SHexCer 18:1;O2/24:1

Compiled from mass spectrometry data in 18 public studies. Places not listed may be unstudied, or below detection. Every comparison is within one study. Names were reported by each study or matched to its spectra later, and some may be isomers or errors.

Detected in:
• brain (Mus musculus): 3 studies
• blood plasma (Mus musculus): 2 studies
• basal ganglia (Mus musculus): 2 studies
• cerebellum (Mus musculus): 2 studies
• hippocampus (Mus musculus): 2 studies
• hypothalamus (Mus musculus): 2 studies
• medulla (Mus musculus): 2 studies
• midbrain (Mus musculus): 2 studies
• pons (Mus musculus): 2 studies
• thalamus (Mus musculus): 2 studies
• cerebrum (Mus musculus): 2 studies
• superior frontal grey matter (Homo sapiens): 1 study
• superior frontal white matter (Homo sapiens): 1 study
• superior parietal grey matter (Homo sapiens): 1 study
• superior parietal white matter (Homo sapiens): 1 study
• hippocampus (Homo sapiens): 1 study
• blood plasma (Homo sapiens): 1 study
• HEK293 cells (Homo sapiens): 1 study
• HT-1080 cells (Homo sapiens): 1 study
• microglia (Homo sapiens): 1 study
• ear skin (Mus musculus): 1 study
• eye (Mus musculus): 1 study
• heart (Mus musculus): 1 study
• cortical neurons (Mus musculus): 1 study
• cerebral cortex (Mus musculus): 1 study
• olfactory bulb (Mus musculus): 1 study
• microglia (Mus musculus): 1 study
• spinal cord (Mus musculus): 1 study
• cortex (Mus musculus): 1 study

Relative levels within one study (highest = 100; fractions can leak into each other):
• Mus musculus: medulla 100, pons 88, thalamus 77, cerebellum 63, down to olfactory bulb 24

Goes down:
• sulfatide deficiency vs control — cerebrum of adult CST fl/fl mice — 2.3-fold (n=6)
• sulfatide deficiency vs control, both Trem2 knockout — cerebrum of adult CST fl/fl mice — 2.6-fold (n=4)
• FTD with GRN mutation vs controls — postmortem superior frontal white matter of human brain — 2.3-fold (n=6)